Importin subunit beta-1 (I79_005692), Cricetulus griseus [G3H5V0]

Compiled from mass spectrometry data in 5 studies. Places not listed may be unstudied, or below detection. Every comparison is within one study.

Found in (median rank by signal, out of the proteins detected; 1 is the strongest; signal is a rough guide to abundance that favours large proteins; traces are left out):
  CHO-K1 cells | #160 of 4400 (3 studies, 23 to 200)
  CHO-K1GS cells | #460 of 4700 (1 study)

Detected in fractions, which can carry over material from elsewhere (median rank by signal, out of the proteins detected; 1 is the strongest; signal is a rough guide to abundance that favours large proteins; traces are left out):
  CHO cells, subcellular fractions pooled | #420 of 4600 (1 study)
  CHO cells, culture medium | #300 of 1400 (1 study)